== Polyribonucleotide 5'-hydroxyl-kinase Clp1 (Clp1) in Rattus norvegicus ==

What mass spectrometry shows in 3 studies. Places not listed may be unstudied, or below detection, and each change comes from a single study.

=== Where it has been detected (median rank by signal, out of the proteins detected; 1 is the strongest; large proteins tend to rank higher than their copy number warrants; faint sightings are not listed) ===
* INS-1 832/13 cells: rank 2200 of 3200 (1 study)
* NR8383 cells: rank 3100 of 6000 (1 study)
* INS-1E cells: rank 4400 of 10000 (1 study)